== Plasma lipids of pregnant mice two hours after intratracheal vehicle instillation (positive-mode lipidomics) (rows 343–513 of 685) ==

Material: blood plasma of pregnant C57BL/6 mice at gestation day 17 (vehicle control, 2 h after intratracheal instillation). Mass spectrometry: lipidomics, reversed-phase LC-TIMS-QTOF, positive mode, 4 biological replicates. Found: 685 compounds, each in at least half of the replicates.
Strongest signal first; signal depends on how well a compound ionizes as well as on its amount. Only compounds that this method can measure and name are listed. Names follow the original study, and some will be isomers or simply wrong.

343. TG O-16:0_16:0_18:1
344. PE O-42:6
345. TG 17:0_18:1_22:5
346. PC 14:0_19:0
347. TG 18:1_18:1_24:0
348. PE O-36:2
349. SM 42:0;O2
350. PC 14:0_17:0
351. TG 16:0_22:1_22:6
352. TG O-22:0_16:0_16:0
353. CE 20:5
354. PC O-36:1
355. Cer 18:1;O2/24:2
356. PC 23:0_14:1
357. CAR 18:0
358. TG 14:0_16:0_18:3
359. TG 16:0_18:0_19:0
360. POVPC
361. TG 15:0_16:0_22:6
362. SM 38:2;O2
363. PI 40:6
364. PE O-20:1_20:4
365. PE O-18:1_18:2
366. PC O-42:5
367. PAz-PC
368. PC 42:4
369. TG 12:1_16:0_18:2
370. PC 17:1_20:4
371. PE O-40:5
372. CE 20:3
373. SE 29:1/18:2
374. PE 38:3
375. PC O-34:0
376. PE O-38:2
377. DG 18:1_22:4
378. LPE 22:5
379. LPC 20:5
380. SM 36:0;O2
381. PC O-42:4
382. SE 29:1/20:4
383. Cer 18:1;O2/16:0
384. SM 20:1;O2/17:0
385. DG 18:2_22:6
386. TG O-20:0_16:0_22:6
387. PC O-17:0
388. PE O-38:6
389. PE 40:6
390. TG 16:0_16:0_24:0
391. SM 34:0;O3
392. HexCer 18:1;O2/24:2
393. TG O-22:0_18:1_18:1
394. TG 16:0_18:1_23:0
395. PI 37:4
396. Cer 18:1;O2/18:0
397. PC O-37:4
398. DG 18:0_18:1
399. TG O-22:1_18:1_18:2
400. SM 40:0;O2
401. PC 15:1_24:6
402. PC 40:2
403. TG O-8:0_10:0_20:4
404. LPC 24:1
405. TG 16:3_20:4_22:6
406. TG 14:2_16:0_22:6
407. PI 36:3
408. TG 18:1_18:1_23:0
409. PS 18:0_18:1
410. PC 42:2
411. TG 16:3_18:2_20:5
412. LPE 18:1
413. TG 15:1_18:2_18:3
414. PC 18:1_19:2
415. PC 42:7
416. PC O-40:8
417. TG 20:4_22:5_22:5
418. Cer 22:0;O2/20:0;O
419. DG 16:0_22:4
420. LPC O-20:0
421. HexCer 18:1;O2/20:0
422. SM 36:3;O2
423. PI 38:6
424. TG O-22:1_18:2_18:2
425. LPC 17:1
426. PC O-44:6
427. PC O-40:2
428. LPC 22:1
429. SE 29:1/22:6
430. PC O-44:7
431. Cer 18:0;O2/24:0
432. Cer 18:1;O2/25:0
433. SM 42:1;O3
434. PE 34:1
435. TG O-16:0_16:0_16:0
436. TG O-20:0_18:1_22:6
437. TG 16:0_16:0_23:0
438. TG 12:0_18:2_18:3
439. 25-Hydroxyvitamin D3
440. SM 34:2;O3
441. PE O-38:1
442. TG 18:1_18:1_26:5
443. SM 33:1;O3
444. DG 16:0_18:3
445. TG 18:0_20:0_20:4
446. DG 18:2_24:6
447. SM 40:1;O3
448. PE 20:4_20:4
449. DG 16:0_22:5
450. TG 18:1_18:1_26:6
451. TG 18:2_20:1_24:0
452. PC 15:1_26:5
453. DG 18:2_20:3
454. LPC O-16:1
455. TG 20:5_20:5_22:6
456. TG 18:1_18:2_26:1
457. PC 44:4
458. PC 22:6_22:6
459. TG 13:0_18:2_18:2
460. TG O-22:0_18:0_18:1
461. TG 16:3_20:5_22:6
462. SM 18:1;O2/16:0
463. PE O-36:1
464. Coenzyme Q10
465. SM 44:2;O2
466. PE O-18:1_22:4
467. 5alpha-Pregnane-3alpha,21-diol-11,20-dione
468. TG O-20:0_16:0_22:5
469. TG O-20:0_18:2_20:4
470. TG O-16:0_18:2_18:2
471. TG 20:5_22:6_22:6
472. PC O-36:0
473. PE O-18:1_22:5
474. Cer 22:0;O2/18:0;O
475. DG 18:1_20:3
476. TG O-18:0_16:0_20:4
477. DG 18:2_24:5
478. CE 16:0
479. TG 18:1_18:2_25:0
480. PC O-42:2
481. DG 18:0_22:6
482. PC O-24:6
483. TG 18:0_18:1_24:0
484. TG O-22:0_16:0_18:0
485. CE 18:0
486. PC 42:3
487. TG 18:1_18:2_18:3
488. TG 12:0_18:3_20:4
489. LPC 23:0
490. PE O-20:1_18:2
491. Cer 16:1;O2/22:0
492. PC O-44:5
493. LPC O-22:0
494. TG O-18:0_16:0_22:6
495. Cer 18:0;O2/22:0
496. PE 38:7
497. TG O-16:3_22:2_22:6
498. TG 16:0_18:1_25:0
499. SM 44:3;O2
500. TG 18:2_22:0_22:6
501. CAR 14:0
502. Cer 18:1;O2/24:0;O
503. TG 20:4_20:4_26:6
504. LPC 24:2
505. LPC 19:1
506. PC O-44:8
507. TG O-22:0_16:0_22:6
508. TG 16:0_18:0_24:0
509. TG 16:0_18:0_23:0
510. SM 42:0;O3
511. PC O-40:3
512. SHexCer 19:0;O2/20:0;O
513. SM 32:2;O2